# Bacillus subtilis rplN (Large ribosomal subunit protein uL14) [P12875]

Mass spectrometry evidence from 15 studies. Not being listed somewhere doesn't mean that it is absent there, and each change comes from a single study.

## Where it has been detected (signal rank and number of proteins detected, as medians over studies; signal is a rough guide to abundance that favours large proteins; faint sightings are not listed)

- cultured cells [#85 of 1600 (9 studies, middle half 62 to 290)]
- pellicle biofilm [#180 of 2500 (1 study)]
- spores and germinating cells [#210 of 1500 (1 study)]
- spores [#410 of 1500 (2 studies, 350 to 460)]

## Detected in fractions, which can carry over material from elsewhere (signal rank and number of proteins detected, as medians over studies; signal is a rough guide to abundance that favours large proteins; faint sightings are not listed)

- cultured cells, soluble fraction [#80 of 1700 (1 study)]
- cultured cells, cytosol [#180 of 930 (2 studies, 170 to 190)]

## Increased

- Bacillus subtilis cultures grown in LB medium at 37 °C; 30 min at 54 °C vs before heat shock, wild type: 2.1× (n=3)
- Bacillus subtilis cultures grown in LB medium at 37 °C; ymcA deletion vs wild type, before heat shock: 3.1× (n=3)

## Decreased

- Bacillus subtilis PY79 wild-type cells; 3% ethanol (60 min) vs untreated: 2.4× (n=3)
- Bacillus subtilis PY79 cells with stop codons in rsbRA and rsbS and deletion of other stressosome components; 3% ethanol (60 min) vs untreated, in rsbRA/rsbS stop-codon strain: 1.7× (n=3)
- Bacillus subtilis 168 cells grown in LB; transition phase vs late exponential phase, wild type: 2.3× (n=4)
- Bacillus subtilis 168 cells grown in LB; transition phase vs late exponential phase, ymcA deletion: 1.6× (n=4)